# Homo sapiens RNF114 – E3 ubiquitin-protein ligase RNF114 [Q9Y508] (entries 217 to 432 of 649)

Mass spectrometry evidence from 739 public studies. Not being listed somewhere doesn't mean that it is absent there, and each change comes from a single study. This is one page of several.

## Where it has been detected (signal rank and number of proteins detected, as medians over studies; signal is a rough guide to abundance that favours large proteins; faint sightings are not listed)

- Huh-7 Lunet cells | no. 1700 of 2700 (1 study)
- pericytes (Homo sapiens with Severe acute respiratory syndrome coronavirus 2) | no. 2700 of 6500 (1 study)
- MOLT-16 cells | no. 1900 of 3400 (1 study)
- mature monocyte-derived dendritic cells (Homo sapiens with human herpesvirus 1) | no. 2000 of 3800 (1 study)
- SaOS-2 cells | no. 2800 of 7000 (1 study)
- pancreatic islets | no. 2100 of 4100 (2 studies, 2000 to 2300)
- Ewing sarcoma cells | no. 2800 of 7300 (1 study)
- AC16 cells (Homo sapiens with Severe acute respiratory syndrome coronavirus 2) | no. 2200 of 4400 (1 study)
- NCI-H929 cells | no. 3100 of 8500 (1 study)
- A549-ACE2 cells | no. 2500 of 5400 (2 studies, 1900 to 3100)
- SK-N-BE(2) cells | no. 2700 of 6600 (2 studies, 2200 to 3200)
- rectal cancer | no. 2100 of 4000 (1 study)
- A549 cells (Homo sapiens with Influenza A virus) | no. 3100 of 8600 (3 studies, 2400 to 5800)
- iPSC-derived midbrain dopaminergic neurons | no. 2800 of 6800 (2 studies, 2200 to 3400)
- Panc 10.05 cells | no. 2500 of 5500 (1 study)
- mature monocyte-derived dendritic cells (Homo sapiens with human herpesvirus 2) | no. 2100 of 3800 (1 study)
- monocyte-derived mature dendritic cells | no. 2100 of 3900 (1 study)
- A549-ACE2 cells (Homo sapiens with Severe acute respiratory syndrome coronavirus 2) | no. 2500 of 5400 (2 studies, 1900 to 3100)
- HEL92.1.7 cells | no. 2600 of 5800 (1 study)
- SQ20B cells | no. 1900 of 3200 (1 study)
- WaGa cells (Homo sapiens with Merkel cell polyomavirus) | no. 2100 of 4000 (1 study)
- colon | no. 2400 of 4800 (3 studies, 2000 to 2900)
- monocyte-derived macrophages | no. 2200 of 4300 (5 studies, 1800 to 3000)
- low-grade serous ovarian carcinoma cell lines | no. 2500 of 5500 (1 study)
- MIA PaCa-2 cells | no. 2700 of 6100 (7 studies, 2100 to 4700)
- LNCaP cells | no. 2800 of 6600 (3 studies, 2300 to 2900)
- A375 cells | no. 2700 of 6200 (10 studies, middle half 2200 to 3300)
- dental pulp stem cells | no. 2300 of 4400 (1 study)
- mesenchymal stem cells | no. 2900 of 6900 (2 studies, 2500 to 3200)
- JSQ-3 cells | no. 2000 of 3300 (1 study)
- NCH82 cells | no. 1800 of 2600 (1 study)
- iPSC-derived cardiomyocytes | no. 3200 of 8600 (2 studies, 2900 to 3500)
- white matter | no. 2500 of 5200 (2 studies, 2200 to 2800)
- LS1034 cells | no. 3100 of 7900 (1 study)
- U-87 MG cells | no. 3100 of 7900 (2 studies, 2400 to 3800)
- meibomian gland carcinoma cells | no. 2100 of 3800 (1 study)
- OVCAR-8 cells | no. 2800 of 6300 (2 studies, 2600 to 3000)
- CD34+ hematopoietic stem/progenitor cells | no. 2900 of 7000 (1 study)
- Hep3B2.1-7 cells | no. 2800 of 6600 (1 study)
- MO3.13 cells | no. 2000 of 3100 (1 study)
- U2OS cells | no. 2900 of 6700 (11 studies, middle half 1900 to 4000)
- H4 neuroglioma cells | no. 2100 of 3500 (1 study)
- MRC-5 cells | no. 2400 of 4700 (2 studies)
- NCI-H1650 cells | no. 2000 of 3300 (1 study)
- Flp-In 293 cells | no. 3100 of 7700 (1 study)
- DLD-1 cells | no. 2600 of 5200 (6 studies, 2100 to 3400)
- SKOV3-IP1 cells | no. 2800 of 6300 (1 study)
- iPSC-derived neurons | no. 2900 of 6900 (5 studies, 1100 to 4300)
- PSN1 cells | no. 3400 of 8900 (1 study)
- monocyte-derived mature dendritic cells (Homo sapiens with Human alphaherpesvirus 2) | no. 2200 of 3900 (1 study)
- lymphoblastoid cells | no. 2100 of 3600 (2 studies, 1700 to 2500)
- liver spheroids | no. 2800 of 5900 (1 study)
- LX-2 cells | no. 3100 of 7300 (2 studies, 2500 to 3600)
- monocyte-derived mature dendritic cells (Homo sapiens with Human alphaherpesvirus 1) | no. 2200 of 3900 (1 study)
- head and neck squamous cell carcinoma tumor | no. 3500 of 9200 (1 study)
- SK-N-SH cells (Homo sapiens with Severe acute respiratory syndrome coronavirus 2) | no. 2500 of 4600 (1 study)
- AMO-1 cells | no. 2300 of 3900 (2 studies, 1000 to 3500)
- endothelial colony forming cells | no. 3300 of 8300 (1 study)
- H460 cells | no. 2900 of 6500 (1 study)
- melanoma | no. 3100 of 7400 (2 studies, 2300 to 3900)
- pancreatic cancer cell lines | no. 2100 of 3500 (1 study)
- HaCaT cells | no. 3300 of 8400 (3 studies, 2900 to 4400)
- kidney organoids | no. 2100 of 3500 (1 study)
- HEL cells | no. 2700 of 5500 (1 study)
- OMM2.5 cells | no. 2100 of 3400 (1 study)
- medulloblastoma | no. 3100 of 7200 (1 study)
- THP-1 cells (Homo sapiens with Mycobacterium marinum) | no. 2000 of 3100 (1 study)
- TEX cells | no. 3000 of 6800 (1 study)
- prostate cancer organoids | no. 3100 of 7100 (1 study)
- kidney tubular epithelial cells | no. 3500 of 9200 (1 study)
- HBEC3-KT cells | no. 2500 of 4600 (1 study)
- synovial fibroblasts | no. 2800 of 6000 (1 study)
- primary hepatocytes | no. 2700 of 5400 (2 studies, 2500 to 2900)
- osteosarcoma cells | no. 3100 of 7100 (1 study)
- fibroblasts (Homo sapiens with Murine respirovirus) | no. 3100 of 7300 (1 study)
- HAP1 cells | no. 3100 of 7100 (10 studies, middle half 2200 to 3500)
- cancer cell lines | no. 3100 of 6900 (2 studies, 2400 to 3800)
- Huh7 cells (Homo sapiens with SARS coronavirus) | no. 3000 of 6500 (1 study)
- pericytes | no. 3000 of 6500 (1 study)
- neural progenitor cells | no. 3200 of 7300 (3 studies, 2600 to 3400)
- bronchial epithelial cells (Homo sapiens with Severe acute respiratory syndrome coronavirus 2) | no. 2700 of 5400 (1 study)
- jejunal mucosa | no. 3000 of 6400 (1 study)
- luminal progenitor cells | no. 2900 of 5800 (1 study)
- HT-1080 cells | no. 3100 of 6600 (4 studies, 1200 to 4400)
- colon submucosa/wall | no. 2100 of 3000 (1 study)
- SUM159PT cells | no. 3000 of 6400 (3 studies, 1700 to 3100)
- RPE1 cells | no. 2700 of 5100 (2 studies, 2600 to 2800)
- SNU-387 cells | no. 3000 of 6300 (2 studies, 2700 to 3300)
- KM12 cells | no. 3100 of 6700 (1 study)
- heart | no. 2500 of 4200 (1 study)
- macrophages | no. 2400 of 3900 (1 study)
- SK-N-BE(2)-C cells | no. 2600 of 4700 (1 study)
- 293T cells (Homo sapiens with Severe acute respiratory syndrome coronavirus 2) | no. 3300 of 7600 (1 study)
- 22Rv1 cells | no. 3000 of 6000 (5 studies, 2800 to 3400)
- transplanted colon organoids | no. 2600 of 4700 (1 study)
- liver metastasis | no. 3200 of 7000 (1 study)
- MelJuSo cells | no. 3100 of 6700 (1 study)
- pluripotent stem cells | no. 2900 of 5600 (1 study)
- glioma stem cells | no. 3600 of 8500 (2 studies, 2500 to 4700)
- 293T cells | no. 3400 of 7600 (1 study)
- bone marrow mesenchymal stromal cells | no. 3000 of 5800 (1 study)
- patient-derived glioblastoma cells | no. 2500 of 4100 (1 study)
- AML cells | no. 3000 of 5800 (4 studies, 1700 to 3700)
- GP2d cells | no. 3100 of 6200 (1 study)
- HSB-2 cells | no. 2300 of 3300 (1 study)
- skin fibroblasts | no. 2600 of 4500 (6 studies, 1900 to 3500)
- BT-549 cells | no. 3400 of 7200 (2 studies, 2700 to 4000)
- A549-hACE2 cells | no. 3200 of 6700 (1 study)
- fibroblasts | no. 3100 of 6000 (2 studies, 2900 to 3200)
- MDA-MB-415 cells | no. 2500 of 4000 (1 study)
- lentoid bodies | no. 3700 of 8700 (1 study)
- AsPC-1 cells | no. 3200 of 6700 (1 study)
- ovarian tumor | no. 3400 of 7300 (3 studies, 2800 to 4100)
- QBI-293 cells | no. 3300 of 7000 (1 study)
- A549-hACE2 cells (Homo sapiens with Severe acute respiratory syndrome coronavirus 2) | no. 3300 of 6700 (1 study)
- trophoblast stem cells | no. 2900 of 5200 (2 studies, 2600 to 3200)
- LS180 cells | no. 4200 of 11000 (1 study)
- microglia | no. 3400 of 7200 (1 study)
- NALM-6 cells | no. 3600 of 8100 (1 study)
- hESC-derived organoids | no. 3400 of 7200 (1 study)
- induced neurons | no. 3600 of 8100 (2 studies, 2900 to 4300)
- KBM-7 cells | no. 3500 of 7500 (1 study)
- sperm | no. 2800 of 5000 (4 studies, 1900 to 3500)
- NCI-H2030 cells | no. 3000 of 5600 (2 studies, 2800 to 3300)
- brain microvascular endothelial cells | no. 3100 of 5900 (2 studies, 2600 to 3600)
- 451Lu cells | no. 2600 of 4000 (1 study)
- A549-ACE2 cells (Homo sapiens with Severe acute respiratory syndrome-related coronavirus) | no. 3100 of 5700 (1 study)
- interventricular septum | no. 3000 of 5400 (1 study)
- testis | no. 3100 of 5700 (1 study)
- colon goblet cells | no. 3400 of 6800 (1 study)
- peripheral blood mononuclear cells | no. 3200 of 5900 (2 studies, 2900 to 3400)
- CD4+CCR6+ T cells | no. 2900 of 5000 (1 study)
- oral squamous cell carcinoma | no. 2800 of 4600 (1 study)
- pleura | no. 3100 of 5500 (1 study)
- QH cells | no. 2500 of 3500 (1 study)
- cholangiocytes | no. 3600 of 7500 (1 study)
- SK-N-BE(2) cells (Homo sapiens with Human alphaherpesvirus 3) | no. 3100 of 5600 (1 study)
- A549 cells | no. 3600 of 7500 (12 studies, middle half 2900 to 4200)
- iPSC-derived neuronal cells | no. 3700 of 7600 (1 study)
- astrocytes (Homo sapiens with Human immunodeficiency virus 1 with Severe acute respiratory syndrome coronavirus 2) | no. 3100 of 5600 (1 study)
- induced hepatocytes | no. 3200 of 5900 (1 study)
- renal proximal tubular epithelial cells (Homo sapiens with BK polyomavirus) | no. 3600 of 7500 (1 study)
- T-REx-293 cells | no. 3500 of 7100 (2 studies, 2800 to 4300)
- renal proximal tubular epithelial cells | no. 3700 of 7500 (1 study)
- A375R cells | no. 3200 of 5600 (1 study)
- RCC4 cells | no. 3400 of 6300 (1 study)
- retinal pigment epithelium | no. 3600 of 7100 (1 study)
- KM12C cells | no. 3500 of 6800 (1 study)
- tumor pericytes | no. 3200 of 5600 (1 study)
- intestinal epithelial cell monolayers | no. 3100 of 5500 (1 study)
- OE33 cells | no. 2900 of 4600 (2 studies, 2600 to 3200)
- A549 cells (Homo sapiens with Human adenovirus C serotype 5) | no. 3200 of 5600 (1 study)
- jejunal enterocytes | no. 3300 of 6200 (1 study)
- hepatocytes | no. 2700 of 3900 (2 studies, 2300 to 3000)
- ChiPS4 cells | no. 2600 of 3900 (1 study)
- astrocytes (Homo sapiens with Severe acute respiratory syndrome coronavirus 2) | no. 3200 of 5600 (1 study)
- A1847 cells | no. 2800 of 4400 (1 study)
- myotubes | no. 3000 of 4800 (1 study)
- osteoblasts | no. 3600 of 7100 (1 study)
- HaCaT cells (Homo sapiens with Human alphaherpesvirus 1) | no. 3300 of 5800 (1 study)
- bronchial epithelial cells | no. 3200 of 5500 (1 study)
- LS174T cells | no. 3000 of 4700 (2 studies, 2300 to 3600)
- kidney cortex | no. 3400 of 6200 (1 study)
- bone marrow plasma cells | no. 3300 of 5900 (1 study)
- pluripotent stem cell-derived neurons | no. 2700 of 4100 (1 study)
- cerebral organoids | no. 3600 of 6800 (5 studies, 2200 to 3600)
- KGN cells | no. 2800 of 4100 (1 study)
- bronchial epithelial cells (Homo sapiens with Severe acute respiratory syndrome-related coronavirus) | no. 3200 of 5400 (1 study)
- bladder cancer cell lines | no. 3000 of 4900 (1 study)
- breast | no. 3300 of 5900 (1 study)
- KM12SM cells | no. 3600 of 6700 (1 study)
- HUVEC | no. 3500 of 6500 (5 studies, 3000 to 5000)
- KCNR cells | no. 4100 of 8700 (1 study)
- colon mucosa | no. 2900 of 4200 (1 study)
- MEG-01 cells | no. 3800 of 7300 (2 studies, 3400 to 4200)
- Ramos cells | no. 3600 of 6600 (3 studies, 1800 to 3700)
- ovarian carcinoma | no. 2900 of 4400 (1 study)
- THP-1 macrophages | no. 3300 of 5500 (5 studies, 2500 to 3500)
- Huh7 cells (Homo sapiens with MERS coronavirus) | no. 3700 of 6900 (1 study)
- neural stem cells | no. 4100 of 8400 (2 studies, 3100 to 5000)
- neutrophils | no. 3200 of 5000 (1 study)
- MAST109 cells | no. 4200 of 8700 (1 study)
- NCI-H1568 cells | no. 3800 of 7200 (1 study)
- skin organoid epidermis | no. 3800 of 7100 (1 study)
- A549 cells (Homo sapiens with Influenza B virus) | no. 3300 of 5300 (1 study)
- double-positive cells | no. 3400 of 5800 (1 study)
- Calu-3 cells | no. 3900 of 7400 (2 studies, 2900 to 5000)
- EGI-1 cells | no. 3500 of 5800 (1 study)
- giant cell tumor of bone cells | no. 3800 of 7000 (1 study)
- liver endothelial cells | no. 4200 of 8400 (1 study)
- urothelial cells (Homo sapiens with BK polyomavirus) | no. 4000 of 7500 (1 study)
- BE(2)-C cells | no. 4000 of 7400 (1 study)
- peripheral blood leukemia cells | no. 3400 of 5500 (1 study)
- urothelial cells | no. 4000 of 7500 (1 study)
- A549 cells (Homo sapiens with Simian adenovirus Y25 with Severe acute respiratory syndrome coronavirus 2) | no. 3700 of 6400 (1 study)
- foreskin fibroblasts | no. 3300 of 5100 (2 studies, 1800 to 4800)
- lung microvascular endothelial cells | no. 3100 of 4600 (1 study)
- pelvis bone marrow | no. 3400 of 5500 (1 study)
- aortic smooth muscle cells | no. 3400 of 5300 (1 study)
- peripheral blood AML blasts | no. 3500 of 5500 (1 study)
- SH-SY5Y cells | no. 4100 of 7500 (12 studies, middle half 3600 to 4300)
- iPSC-derived cardiac cells | no. 3900 of 6800 (1 study)
- skin tumor | no. 3800 of 6500 (1 study)
- vertebra bone marrow | no. 3500 of 5400 (1 study)
- liver | no. 3600 of 5800 (6 studies, 2800 to 4400)
- HT-29 cells | no. 4100 of 7500 (5 studies, 2200 to 4800)
- iPSC-derived endothelial cells | no. 3900 of 6700 (1 study)
- blood outgrowth endothelial cells | no. 4300 of 8300 (1 study)
- astrocytes | no. 3500 of 5600 (1 study)
- ARPE-19 cells | no. 3800 of 6600 (2 studies, 3100 to 4600)
- bone marrow mesenchymal stem cells | no. 4000 of 7100 (1 study)
- kidney tubules | no. 3300 of 5000 (1 study)
- cultured cancer cells | no. 4400 of 8300 (1 study)
- NB1 cells | no. 4400 of 8300 (2 studies, 4300 to 4400)
- T2 cells | no. 3300 of 4700 (1 study)
- telencephalic organoids | no. 3700 of 5900 (1 study)